Mus musculus Ik – Protein Red (entries 1 to 160 of 321)

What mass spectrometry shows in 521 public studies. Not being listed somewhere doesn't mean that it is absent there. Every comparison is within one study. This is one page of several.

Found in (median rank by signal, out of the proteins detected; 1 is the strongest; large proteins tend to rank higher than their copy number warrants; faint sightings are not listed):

• embryo head — no. 620 of 7400 (1 study)
• lymph node T cells — no. 700 of 7000 (1 study)
• forebrain excitatory neurons — no. 640 of 4700 (1 study)
• B cells — no. 740 of 6000 (3 studies, 470 to 820)
• spermatocytes — no. 860 of 7000 (1 study)
• spleen B cells — no. 840 of 5900 (2 studies, 800 to 890)
• B16-F10 cells — no. 970 of 7400 (1 study)
• naive CD8+ T cells — no. 790 of 4700 (2 studies, 620 to 970)
• CGR8 cells — no. 900 of 6000 (1 study)
• spinal cord stem cell cultures — no. 840 of 4900 (1 study)
• Th17 cells — no. 830 of 4600 (2 studies, 360 to 1300)
• activated splenocytes — no. 880 of 5000 (1 study)
• spinal cord neural stem cells — no. 910 of 5400 (1 study)
• pluripotent stem cells — no. 1000 of 7000 (1 study)
• spermatogonia — no. 970 of 5900 (2 studies, 570 to 1400)
• hepatoma cells — no. 1200 of 8600 (1 study)
• blood progenitor cells — no. 1200 of 8300 (1 study)
• LLC cells — no. 950 of 5500 (1 study)
• posterior presomitic mesoderm — no. 1100 of 7400 (1 study)
• anterior presomitic mesoderm — no. 1200 of 7500 (1 study)
• somites — no. 1200 of 7500 (1 study)
• T cells — no. 1100 of 6100 (3 studies, 690 to 1200)
• Neuro-2a cells — no. 1100 of 6900 (3 studies, 930 to 1800)
• hematopoietic stem cells — no. 980 of 5100 (2 studies, 890 to 1100)
• head — no. 1100 of 5800 (1 study)
• ML-1 cells — no. 1200 of 7000 (1 study)
• E0771 cells — no. 1100 of 6000 (1 study)
• NSC-34 cells — no. 1200 of 6300 (1 study)
• lineage-negative bone marrow cells — no. 940 of 4000 (1 study)
• BMA3.1A7 cells — no. 1100 of 5500 (1 study)
• Th2 cells — no. 1300 of 7200 (2 studies, 930 to 1600)
• cerebral microvessels — no. 730 of 2300 (1 study)
• neocortex — no. 1100 of 5100 (1 study)
• γδT17 cells — no. 1200 of 6100 (1 study)
• J774A.1 cells — no. 1200 of 5900 (1 study)
• retina — no. 1000 of 4400 (13 studies, middle half 990 to 1600)
• neural retina — no. 1200 of 6200 (2 studies, 1000 to 1400)
• embryo — no. 1200 of 5700 (1 study)
• marginal zone B cells — no. 1100 of 4900 (1 study)
• splenic marginal zone B cells — no. 1100 of 4900 (1 study)
• cortical neurons (Mus musculus with West Nile virus) — no. 1100 of 4800 (1 study)
• activated B cells — no. 1400 of 7800 (2 studies, 1000 to 1800)
• colon epithelium (Mus musculus with Citrobacter rodentium) — no. 1300 of 6300 (1 study)
• CD4+ T cells — no. 1300 of 6100 (9 studies, middle half 1100 to 1500)
• induced regulatory T cells — no. 990 of 3800 (1 study)
• CD8+ T cells — no. 1300 of 6500 (14 studies, middle half 960 to 1600)
• leukemia stem cells — no. 1300 of 6100 (2 studies, 1200 to 1300)
• bone marrow pro/pre-B cells — no. 1000 of 4200 (1 study)
• immortalized bone marrow-derived macrophages — no. 1100 of 4400 (5 studies, 890 to 1400)
• lung fibroblasts — no. 1400 of 7100 (1 study)
• neural progenitor cells — no. 1100 of 4600 (2 studies, 930 to 1300)
• MEF cells — no. 1200 of 5100 (1 study)
• primary myoblasts — no. 1200 of 5000 (2 studies, 1100 to 1200)
• kidney medullary cells — no. 1100 of 4200 (1 study)
• thymus — no. 1500 of 7900 (2 studies, 1400 to 1600)
• embryonic stem cells — no. 1200 of 4900 (26 studies, middle half 1000 to 1200)
• mIMCD-3 cells — no. 1200 of 5100 (2 studies, 880 to 1500)
• intestinal crypts — no. 1000 of 3800 (2 studies, 790 to 1300)
• intestine — no. 1500 of 7600 (3 studies, 1100 to 1900)
• activated CD4+ T cells — no. 1200 of 4600 (2 studies, 1100 to 1200)
• gastruloids — no. 1200 of 5000 (1 study)
• Ba/F3 cells — no. 1200 of 4900 (3 studies, 1100 to 1600)
• colon epithelial cells — no. 1300 of 5800 (4 studies, 910 to 2300)
• spleen — no. 1500 of 7000 (10 studies, middle half 1300 to 2100)
• microglia — no. 1400 of 6100 (8 studies, middle half 1300 to 1700)
• N9 microglia — no. 1400 of 6300 (1 study)
• B16 cells — no. 1300 of 5600 (1 study)
• mast cells — no. 1500 of 6600 (1 study)
• femur — no. 1400 of 6200 (1 study)
• pancreatic cancer cells — no. 1500 of 7100 (1 study)
• retinal progenitor cells — no. 1300 of 4700 (1 study)
• pancreatic cancer organoids — no. 1300 of 5100 (1 study)
• macrophages — no. 1400 of 5500 (2 studies, 1300 to 1400)
• preMegE bone marrow progenitors — no. 1200 of 4200 (1 study)
• preCFU-E bone marrow progenitors — no. 1300 of 4400 (1 study)
• MH22a cells — no. 1500 of 6300 (1 study)
• mammary tumor cells — no. 1000 of 2800 (2 studies, 940 to 1100)
• ovary — no. 1600 of 6900 (2 studies)
• bone marrow monocytes — no. 1200 of 4100 (1 study)
• small cell lung cancer cells — no. 1500 of 5700 (1 study)
• IMG microglial cells — no. 1700 of 7700 (2 studies, 1400 to 2000)
• naive CD4+ T cells — no. 1100 of 3500 (4 studies, 700 to 1600)
• intestinal organoids — no. 1300 of 4600 (3 studies, 1100 to 2000)
• round spermatids — no. 1500 of 6100 (2 studies, 1100 to 1900)
• skin fibroblasts — no. 1400 of 5400 (1 study)
• hematopoietic progenitor cells — no. 1600 of 6600 (1 study)
• peritoneal mast cells — no. 1300 of 4700 (1 study)
• RAW264.7 cells — no. 1400 of 4900 (5 studies, 860 to 3200)
• orthotopic ovarian tumor — no. 600 of 930 (1 study)
• cytotoxic T cells — no. 1600 of 6600 (5 studies, 1400 to 1700)
• pelvis — no. 1600 of 6100 (1 study)
• inhibitory forebrain neurons — no. 1200 of 3800 (1 study)
• Y1 cells — no. 1200 of 3400 (1 study)
• Renca cells — no. 620 of 920 (1 study)
• fibroblasts — no. 1600 of 6400 (2 studies, 1300 to 1900)
• MutuDC cells — no. 1600 of 6400 (1 study)
• cortical astrocytes — no. 1700 of 6500 (1 study)
• forearm bone — no. 1600 of 6400 (1 study)
• LM3 cells — no. 1600 of 5800 (1 study)
• GT1-7 cells — no. 1300 of 4200 (1 study)
• NIH-3T3 cells — no. 1500 of 5300 (6 studies, 650 to 2000)
• type II pneumocytes — no. 840 of 1600 (1 study)
• blastocyst — no. 1400 of 4300 (4 studies, 1200 to 1600)
• pre-B cells — no. 1200 of 3000 (2 studies, 1000 to 1300)
• natural killer cells — no. 1400 of 4600 (2 studies, 1100 to 1800)
• lung neutrophils — no. 1300 of 3800 (1 study)
• cardiac outflow tract — no. 1700 of 6200 (1 study)
• hepatocytes — no. 1800 of 6600 (3 studies, 610 to 2400)
• large intestine — no. 1900 of 7300 (1 study)
• glomerulus — no. 1400 of 4200 (3 studies, 1200 to 2500)
• Pfa1 cells — no. 1400 of 4100 (1 study)
• forebrain — no. 2000 of 7600 (1 study)
• dentate gyrus granule cell layer — no. 1400 of 3700 (1 study)
• embryonic cerebral cortex — no. 1800 of 6200 (2 studies, 1200 to 2400)
• activated T cells — no. 1100 of 2300 (1 study)
• liver sinusoidal endothelial cells — no. 1800 of 6500 (1 study)
• muscle stem cells — no. 1700 of 5900 (2 studies, 1600 to 1900)
• testis — no. 1800 of 6600 (6 studies, 1200 to 3300)
• jejunum — no. 1900 of 6700 (2 studies, 1700 to 2000)
• neuroblastoma tumor — no. 2100 of 8200 (2 studies, 2100 to 2200)
• pancreatic epithelial cells — no. 1700 of 5400 (1 study)
• CLU177 cells — no. 1500 of 4100 (1 study)
• bone marrow inflammatory monocytes — no. 1900 of 6700 (1 study)
• primary neurons — no. 2300 of 9200 (1 study)
• pancreatic islets — no. 2000 of 7200 (4 studies, 1800 to 2600)
• BV-2 cells — no. 1900 of 6100 (4 studies, 260 to 2600)
• small intestine epithelium — no. 1600 of 4200 (2 studies, 1200 to 2000)
• blood basophils — no. 1500 of 3700 (1 study)
• cortical GFP-negative cells — no. 1500 of 3900 (2 studies, 1500 to 1600)
• tenocytes — no. 1900 of 6200 (1 study)
• embryonic fibroblasts — no. 1900 of 5900 (22 studies, middle half 1600 to 2300)
• kidney glomerulus — no. 2300 of 8800 (1 study)
• neural stem cells — no. 1600 of 4000 (3 studies, 1300 to 1800)
• oocytes — no. 1700 of 4700 (2 studies, 1000 to 2400)
• immortalized macrophages — no. 1800 of 4900 (1 study)
• renal proximal tubule cells — no. 1200 of 2000 (1 study)
• podocytes — no. 2200 of 7400 (1 study)
• C2C12 myotubes — no. 1900 of 5400 (2 studies, 1600 to 2200)
• bone marrow-derived macrophages — no. 2000 of 6200 (8 studies, middle half 1500 to 2400)
• cortical neurons — no. 1900 of 5500 (7 studies, 1000 to 2800)
• heart left ventricle — no. 1900 of 5100 (1 study)
• lung tumor-derived cells — no. 1100 of 1800 (1 study)
• AML cells — no. 2000 of 5600 (1 study)
• cultured microglia — no. 2300 of 7000 (1 study)
• bone marrow — no. 2400 of 7600 (2 studies, 2300 to 2400)
• muscle satellite cells — no. 1400 of 2700 (1 study)
• alveolar type 2 cells — no. 1700 of 3700 (1 study)
• AML12 cells — no. 1700 of 4100 (3 studies, 1600 to 2300)
• cerebellum — no. 2200 of 6300 (6 studies, 1900 to 3300)
• MIN6 cells — no. 2100 of 5600 (2 studies, 1800 to 2400)
• bEnd.3 cells — no. 2100 of 5600 (1 study)
• dorsal root ganglion macrophages — no. 1200 of 1900 (1 study)
• Hoxb8 progenitor cells — no. 1900 of 4800 (1 study)
• Hoxb8-FL cells — no. 1400 of 2600 (1 study)
• lung adenocarcinoma cells — no. 2200 of 5500 (1 study)
• Hepa 1-6 cells — no. 2300 of 6100 (2 studies, 2100 to 2500)
• bone marrow-derived dendritic cells — no. 1700 of 3200 (1 study)
• intestinal epithelial cells — no. 2500 of 7300 (1 study)
• lung tumor — no. 2100 of 5000 (2 studies, 870 to 3300)
• cancer-associated fibroblasts — no. 2200 of 5500 (1 study)